TG 22:6_18:2_18:1

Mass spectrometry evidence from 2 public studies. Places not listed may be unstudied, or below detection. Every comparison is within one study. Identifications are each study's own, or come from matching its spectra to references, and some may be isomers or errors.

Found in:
blood plasma (Homo sapiens) — 1 study
lung (Mus musculus) — 1 study
lung (Mus musculus with Mycobacterium tuberculosis) — 1 study

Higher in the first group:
diabetic kidney disease vs healthy control — blood plasma of adult human donors — 1.5x (n=15)

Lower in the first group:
12 weeks after Mycobacterium tuberculosis infection vs uninfected — lung of adult female BALB/c mice — 1.6x (n=5)